**Arabidopsis thaliana GNAT8 GCN5-related N-acetyltransferase 8 [Q9ZV06]**

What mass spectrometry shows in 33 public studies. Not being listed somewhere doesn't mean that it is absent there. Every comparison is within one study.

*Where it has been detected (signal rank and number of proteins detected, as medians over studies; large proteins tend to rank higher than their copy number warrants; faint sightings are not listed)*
- cultured cells | no. 800 of 3500 (3 studies, 240 to 1400)
- seed | no. 1600 of 7800 (1 study)
- leaf epidermis | no. 1500 of 3700 (1 study)
- whole plant | no. 1700 of 4600 (5 studies, 1100 to 2400)
- seedling | no. 2100 of 4700 (13 studies, middle half 1700 to 2300)
- shoot | no. 2100 of 4100 (4 studies, 1700 to 4100)
- root | no. 2700 of 5700 (6 studies, 1200 to 3900)
- leaf epidermis (Arabidopsis thaliana with Fusarium graminearum) | no. 2200 of 3600 (1 study)
- rosette | no. 2600 of 4600 (2 studies)

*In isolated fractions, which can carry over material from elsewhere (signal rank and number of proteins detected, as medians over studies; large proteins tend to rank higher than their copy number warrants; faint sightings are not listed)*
- cell suspension culture, soluble fraction | no. 1000 of 6000 (1 study)
- seed, polysomes | no. 1000 of 5300 (1 study)
- seed, monosomes | no. 1300 of 6300 (1 study)

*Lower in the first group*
- imbibed (48 h) vs freshly harvested seeds, polysomal fraction — seeds of Arabidopsis thaliana accession Col-0 — 6.7x (n=3)
- nitrogen starvation vs control with nitrogen, in atg5 knockout — Arabidopsis thaliana plants — 1.8x (n=4)